Title: Protein content of human KYSE-270 esophageal squamous cell carcinoma cells [1-458 of 8256]

KYSE-270 is an adherent cell line derived from esophageal squamous cell carcinoma, grown in low-serum medium. Whole-cell lysates were prepared with strong detergent, digested, fractionated and quantified by label-free mass spectrometry as part of a panel for screening unintended protein loss caused by new drug modalities.

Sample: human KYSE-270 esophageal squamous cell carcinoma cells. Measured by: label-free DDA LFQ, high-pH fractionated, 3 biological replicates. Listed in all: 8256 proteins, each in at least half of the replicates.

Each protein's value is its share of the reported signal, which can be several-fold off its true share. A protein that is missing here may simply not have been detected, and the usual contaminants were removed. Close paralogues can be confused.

  ACTG1 | 2.7%
  H4C1 | 1.6%
  PLEC | 1.5%
  AHNAK | 1.5%
  ANXA2/ANXA2P2 | 0.83%
  HNRNPA2B1 | 0.82%
  HSPD1 | 0.79%
  H3-3A | 0.76%
  ENO1 | 0.74%
  KRT19 | 0.72%
  HSP90AB1 | 0.72%
  H1-2 | 0.7%
  HSPA5 | 0.62%
  HNRNPA1/HNRNPA1L2 | 0.61%
  LMNA | 0.59%
  FLNA | 0.58%
  PRKDC | 0.53%
  H2AC18/H2AC14/H2AC12/… | 0.52%
  ATP5F1B | 0.46%
  HNRNPK | 0.46%
  PDIA3 | 0.43%
  SERPINH1 | 0.42%
  HSP90AA1 | 0.39%
  NPM1 | 0.39%
  NCL | 0.39%
  HSP90B1 | 0.38%
  EEF1A1 | 0.34%
  ATP5F1A | 0.34%
  RPN1 | 0.33%
  MDH2 | 0.33%
  LRPPRC | 0.32%
  HSPA9 | 0.3%
  LMNB1 | 0.29%
  CCT2 | 0.29%
  PARP1 | 0.29%
  DHX9 | 0.27%
  TUBB4B | 0.27%
  LDHA | 0.26%
  SFPQ | 0.26%
  CANX | 0.26%
  PKM | 0.26%
  HSPA8 | 0.26%
  SPTAN1 | 0.25%
  CALR | 0.25%
  DSP | 0.24%
  SLC3A2 | 0.24%
  PRDX1 | 0.23%
  PRKCSH | 0.23%
  HNRNPM | 0.23%
  HSPA1B/HSPA1A | 0.22%
  DDX5 | 0.22%
  P4HB | 0.22%
  VCP | 0.22%
  ILF2 | 0.22%
  PPIA | 0.22%
  TUFM | 0.22%
  SPTBN1 | 0.21%
  FLNB | 0.21%
  DDX21 | 0.21%
  MYH9 | 0.21%
  XRCC6 | 0.21%
  EGFR | 0.21%
  TPM4 | 0.21%
  SNRNP200 | 0.2%
  HNRNPA3 | 0.2%
  SLC25A6 | 0.2%
  CCT5 | 0.2%
  PHB2 | 0.2%
  FASN | 0.19%
  C1QBP | 0.19%
  KRT18 | 0.19%
  HNRNPU | 0.19%
  PDIA6 | 0.19%
  DYNC1H1 | 0.18%
  GANAB | 0.18%
  CCT3 | 0.18%
  SYNCRIP | 0.18%
  DDX39B | 0.18%
  SLC25A5 | 0.18%
  LRRC59 | 0.18%
  NASP | 0.18%
  PRPF8 | 0.17%
  HNRNPH1 | 0.17%
  PPIB | 0.17%
  EFTUD2 | 0.17%
  RPS3 | 0.17%
  RAB7A | 0.17%
  NUMA1 | 0.17%
  HSPE1 | 0.17%
  CLTC | 0.17%
  ANXA1 | 0.16%
  MATR3 | 0.16%
  CCT4 | 0.16%
  CCT8 | 0.16%
  EIF4A1 | 0.16%
  ILF3 | 0.16%
  PHB1 | 0.16%
  TKT | 0.16%
  PDIA4 | 0.15%
  ITGB4 | 0.15%
  UBA1 | 0.15%
  PTBP1 | 0.15%
  RPL4 | 0.15%
  SF3B1 | 0.15%
  MKI67 | 0.15%
  XRCC5 | 0.15%
  MCM7 | 0.15%
  HNRNPD | 0.15%
  PGK1 | 0.15%
  JUP | 0.15%
  HADHA | 0.14%
  OAT | 0.14%
  ATP1A1 | 0.14%
  MCM2 | 0.14%
  CSE1L | 0.14%
  CCT6A | 0.14%
  RPN2 | 0.14%
  MYH10 | 0.14%
  RPL10A | 0.14%
  LDHB | 0.14%
  HNRNPF | 0.14%
  HSPH1 | 0.13%
  EEF2 | 0.13%
  RSL1D1 | 0.13%
  TRIM28 | 0.13%
  EPPK1 | 0.13%
  YWHAZ | 0.13%
  MCM6 | 0.13%
  PRPF19 | 0.12%
  MYBBP1A | 0.12%
  YWHAE | 0.12%
  NONO | 0.12%
  HNRNPC | 0.12%
  TRAP1 | 0.12%
  RPS11 | 0.12%
  DHRS2 | 0.12%
  TPR | 0.12%
  IQGAP1 | 0.12%
  RACK1 | 0.12%
  RPS9 | 0.12%
  H2AZ2/H2AZ1 | 0.12%
  RPSA | 0.12%
  RPS28 | 0.12%
  VDAC1 | 0.11%
  ALDOA | 0.11%
  CAVIN1 | 0.11%
  EEF1D | 0.11%
  RBMX | 0.11%
  MCM5 | 0.11%
  ELAVL1 | 0.11%
  THBS1 | 0.11%
  MCM3 | 0.11%
  DKC1 | 0.11%
  CCT7 | 0.11%
  RPL6 | 0.11%
  GAPDH | 0.11%
  RRBP1 | 0.11%
  TMPO | 0.11%
  SHMT2 | 0.11%
  HYOU1 | 0.11%
  GFM1 | 0.1%
  GMPS | 0.1%
  GOLGB1 | 0.1%
  TPI1 | 0.1%
  NOP56 | 0.1%
  SYNE2 | 0.099%
  CCAR2 | 0.098%
  RCC1 | 0.097%
  CFL1 | 0.097%
  STIP1 | 0.097%
  GOT2 | 0.097%
  TFRC | 0.097%
  CAV1 | 0.096%
  MCM4 | 0.096%
  NOP58 | 0.096%
  CKAP4 | 0.095%
  PCNA | 0.095%
  HSPA6 | 0.094%
  RPS13 | 0.094%
  AK4 | 0.094%
  FBL | 0.093%
  TPM3 | 0.093%
  TCP1 | 0.093%
  KTN1 | 0.092%
  SND1 | 0.092%
  TOP2A | 0.091%
  RPLP2 | 0.09%
  RPLP0/RPLP0P6 | 0.09%
  RPS7 | 0.089%
  CTNNA1 | 0.089%
  HK1 | 0.089%
  EIF4A3 | 0.089%
  HNRNPR | 0.089%
  ESYT1 | 0.088%
  MTHFD1 | 0.087%
  SMC1A | 0.087%
  ACTN4 | 0.086%
  RPL13 | 0.086%
  SAFB2 | 0.085%
  IDH2 | 0.085%
  PABPC1 | 0.085%
  DNMT1 | 0.084%
  CKB | 0.083%
  RPS4X | 0.083%
  ACADVL | 0.083%
  PDCD11 | 0.083%
  DARS1 | 0.083%
  MYOF | 0.082%
  NOP2 | 0.081%
  VDAC2 | 0.081%
  CBX3 | 0.081%
  RAB1B | 0.081%
  PUF60 | 0.08%
  SET/SETSIP | 0.08%
  SF3B2 | 0.08%
  DDB1 | 0.079%
  RPS16 | 0.079%
  SMC3 | 0.078%
  HADHB | 0.078%
  PMPCA | 0.078%
  EIF5A/EIF5AL1 | 0.078%
  CS | 0.077%
  EZR | 0.077%
  SF3A1 | 0.076%
  ATP2A2 | 0.076%
  GCN1 | 0.076%
  RPS3A | 0.076%
  ITGA2 | 0.075%
  RPL11 | 0.075%
  FSCN1 | 0.075%
  SF3B3 | 0.075%
  EPB41L2 | 0.075%
  PA2G4 | 0.074%
  DHX15 | 0.074%
  CSPG4 | 0.074%
  ACTN1 | 0.073%
  PSMD2 | 0.073%
  EIF3A | 0.073%
  COPA | 0.073%
  MYO1C | 0.073%
  RPL27 | 0.072%
  RPL18 | 0.072%
  IMMT | 0.072%
  FUBP1 | 0.072%
  ATP5PO | 0.072%
  SDHA | 0.071%
  TOP1 | 0.071%
  HNRNPL | 0.07%
  EPRS1 | 0.07%
  RPL3 | 0.07%
  LMNB2 | 0.07%
  FUS | 0.07%
  ITGB1 | 0.069%
  RUVBL2 | 0.069%
  EEF1G | 0.069%
  OGDH | 0.069%
  NAT10 | 0.068%
  CHD4 | 0.067%
  SFN | 0.066%
  PRDX2 | 0.065%
  RPS8 | 0.065%
  RPS14 | 0.065%
  DDX3X | 0.065%
  TUBB8/TUBB8B | 0.064%
  RAN | 0.064%
  NME1 | 0.064%
  ETFB | 0.064%
  RPS2 | 0.064%
  KPNB1 | 0.064%
  ACLY | 0.063%
  HSD17B10 | 0.063%
  PSMD11 | 0.063%
  DDX1 | 0.063%
  CTSD | 0.063%
  DSG2 | 0.063%
  TOMM70 | 0.063%
  GLUD1 | 0.062%
  RPS25 | 0.062%
  RARS1 | 0.062%
  SERBP1 | 0.062%
  RANBP2 | 0.062%
  EIF5B | 0.062%
  CAD | 0.061%
  HNRNPDL | 0.061%
  GTF2I | 0.061%
  TIMM44 | 0.061%
  PKP3 | 0.061%
  TECR | 0.061%
  GART | 0.061%
  UQCRFS1/UQCRFS1P1 | 0.06%
  NDUFS1 | 0.06%
  PPP1CA | 0.06%
  SMARCA5 | 0.06%
  AP2B1 | 0.06%
  RPL8 | 0.06%
  RBM14 | 0.06%
  INF2 | 0.059%
  DEK | 0.059%
  CAND1 | 0.059%
  VCL | 0.059%
  P4HA1 | 0.058%
  SRRM2 | 0.058%
  EIF4G1 | 0.058%
  PDS5B | 0.057%
  NES | 0.057%
  IGF2BP1 | 0.057%
  EIF2S3 | 0.057%
  SNRPD3 | 0.056%
  LIMA1 | 0.056%
  MSN | 0.056%
  SRSF1 | 0.056%
  FTSJ3 | 0.056%
  UQCRC1 | 0.056%
  ATP5F1C | 0.055%
  GTPBP4 | 0.055%
  BSG | 0.055%
  PSMC1 | 0.055%
  PGRMC1 | 0.055%
  PFN1 | 0.055%
  RPS6 | 0.054%
  DBN1 | 0.054%
  CDC5L | 0.054%
  GNB1 | 0.054%
  RBBP4 | 0.054%
  PRDX4 | 0.054%
  RPL5 | 0.054%
  FH | 0.054%
  RUVBL1 | 0.054%
  RPS18 | 0.053%
  IPO5 | 0.053%
  BCAM | 0.053%
  AK2 | 0.053%
  SON | 0.053%
  FLNC | 0.053%
  SF3A3 | 0.053%
  RTCB | 0.053%
  TBRG4 | 0.053%
  PSMA7 | 0.053%
  GLG1 | 0.052%
  OPA1 | 0.052%
  RPL12 | 0.052%
  AHCY | 0.052%
  ACIN1 | 0.052%
  RPS17 | 0.052%
  RPS20 | 0.051%
  RPS10/RPS10P5 | 0.051%
  RPL38 | 0.051%
  PCBP2 | 0.051%
  ANXA5 | 0.051%
  ACO2 | 0.051%
  RAP1B/RAP1BL | 0.051%
  HNRNPA0 | 0.05%
  TBL3 | 0.05%
  HSPA4 | 0.05%
  ETFA | 0.05%
  CPOX | 0.05%
  TLN1 | 0.05%
  LCP1 | 0.05%
  ERO1A | 0.05%
  UNC45A | 0.049%
  NUP153 | 0.049%
  HNRNPUL2 | 0.049%
  CD44 | 0.049%
  MOGS | 0.049%
  API5 | 0.049%
  SRSF3 | 0.049%
  MTREX | 0.049%
  PNPT1 | 0.049%
  HMGB1/HMGB1P1 | 0.049%
  HSPA2 | 0.049%
  RPL14 | 0.049%
  HK2 | 0.049%
  HEATR1 | 0.049%
  RAVER1 | 0.049%
  ALDH2 | 0.049%
  EPHX1 | 0.049%
  U2AF2 | 0.049%
  DDX46 | 0.049%
  PSMC2 | 0.048%
  DDX42 | 0.048%
  SRP14 | 0.048%
  ATP1B3 | 0.048%
  RPL17 | 0.048%
  NNT | 0.048%
  RPS27A | 0.047%
  ALDH18A1 | 0.047%
  SRPRB | 0.047%
  PRMT1 | 0.047%
  FDXR | 0.047%
  KHSRP | 0.047%
  PSMA5 | 0.046%
  HDLBP | 0.046%
  PRDX5 | 0.046%
  ITGA6 | 0.046%
  SCRIB | 0.046%
  UTP14A | 0.046%
  NOMO2/NOMO3 | 0.046%
  MSH2 | 0.046%
  PITRM1 | 0.046%
  PHGDH | 0.046%
  DNTTIP2 | 0.046%
  GPI | 0.046%
  RPLP1 | 0.046%
  APEX1 | 0.045%
  IMPDH2 | 0.045%
  UTP20 | 0.045%
  SMARCA4 | 0.045%
  DDX17 | 0.045%
  PSMC4 | 0.045%
  PABPN1 | 0.045%
  DLST | 0.045%
  CAP1 | 0.045%
  CD109 | 0.045%
  PLOD1 | 0.045%
  CD47 | 0.044%
  NUP93 | 0.044%
  CTNND1 | 0.044%
  SEPTIN9 | 0.044%
  APMAP | 0.044%
  MACF1 | 0.044%
  ERAP1 | 0.044%
  BASP1 | 0.044%
  TUBB | 0.044%
  CNN3 | 0.043%
  BMS1 | 0.043%
  THRAP3 | 0.043%
  RPL31 | 0.043%
  PCBP1 | 0.043%
  SNRPB | 0.043%
  PLS3 | 0.043%
  PGAM1 | 0.043%
  MACROH2A1 | 0.043%
  SEPTIN2 | 0.043%
  AIFM1 | 0.042%
  ECHS1 | 0.042%
  GPD2 | 0.042%
  SLC25A3 | 0.042%
  PMPCB | 0.042%
  CAPZA1 | 0.042%
  ACAD9 | 0.042%
  ALDH7A1 | 0.042%
  RPL7 | 0.042%
  ALYREF | 0.042%
  ZNF638 | 0.042%
  ERH | 0.042%
  NUP155 | 0.042%
  RCC2 | 0.042%
  GRPEL1 | 0.041%
  MDN1 | 0.041%
  RPL7A | 0.041%
  UGGT1 | 0.041%
  SRRT | 0.041%
  MYO1B | 0.041%
  BOP1 | 0.041%
  SERPINB5 | 0.041%
  DDX27 | 0.041%
  BRIX1 | 0.041%
  FXR1 | 0.041%

Large cytoskeletal linkers such as plectin, AHNAK and desmoplakin rank near the top together with keratin 19 and annexin A2, which fits an epithelial carcinoma with cell–cell junctions. Chaperones, histones and mitochondrial ATP synthase subunits make up much of the rest of the most abundant proteins.